Title: walK, Sensor protein kinase WalK, Staphylococcus aureus

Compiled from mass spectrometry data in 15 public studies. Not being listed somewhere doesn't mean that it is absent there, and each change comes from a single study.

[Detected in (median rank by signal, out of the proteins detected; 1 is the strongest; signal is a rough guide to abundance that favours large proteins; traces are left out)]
  cultured cells [#840 of 1500 (13 studies, middle half 730 to 950)]

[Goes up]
  growth on bovine serum vs growth on BHI, in Staphylococcus aureus JE2 (MRSA) cultures grown on agar: 2.3x (n=5)
  growth in milk vs growth on BHI, in Staphylococcus aureus JE2 (MRSA) cultures grown on agar: 2.2x (n=5)

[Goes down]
  monensin-resistant mutant 2 vs susceptible parent strain, in Staphylococcus aureus USA300 JE2 strains grown in Mueller-Hinton broth: 1.3x (n=2)